Arabidopsis thaliana Probable xyloglucan endotransglucosylase/hydrolase protein 17 (XTH17)

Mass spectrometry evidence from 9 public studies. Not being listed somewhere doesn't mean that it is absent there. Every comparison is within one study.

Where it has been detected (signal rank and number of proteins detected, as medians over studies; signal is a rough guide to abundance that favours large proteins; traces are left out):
seedling — no. 1600 of 4700 (5 studies, 920 to 2900)
seedling (Arabidopsis thaliana with Actinacidiphila bryophytorum) — no. 1500 of 2400 (1 study)
seedling (Arabidopsis thaliana with Actinacidiphila cocklensis) — no. 1600 of 2400 (1 study)
leaf — no. 2700 of 4300 (1 study)

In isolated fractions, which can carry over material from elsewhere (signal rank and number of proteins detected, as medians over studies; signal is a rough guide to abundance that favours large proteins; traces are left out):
root, plasma membrane — no. 370 of 4800 (1 study)
hypocotyl, cytosol — no. 460 of 2900 (1 study)

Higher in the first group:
150 mM NaCl for 2 days vs untreated, in Col-0, in seedlings of Arabidopsis thaliana Col-0: 3.6-fold (n=3)

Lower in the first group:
12 h white light vs 0 h (etiolated), in whole seedlings of Arabidopsis thaliana Col-0 grown 3 days in the dark: 1.7-fold (n=3)
24 h white light vs 0 h (etiolated), in whole seedlings of Arabidopsis thaliana Col-0 grown 3 days in the dark: 2.2-fold (n=3)
48 h white light vs 0 h (etiolated), in whole seedlings of Arabidopsis thaliana Col-0 grown 3 days in the dark: 2.7-fold (n=3)
72 h white light vs 0 h (etiolated), in whole seedlings of Arabidopsis thaliana Col-0 grown 3 days in the dark: 7.3-fold (n=3)
96 h white light vs 0 h (etiolated), in whole seedlings of Arabidopsis thaliana Col-0 grown 3 days in the dark: 5.4-fold (n=3)
snap33-1 mutant vs wild type, in 12-day-old Arabidopsis thaliana seedlings: 6.4-fold (n=3)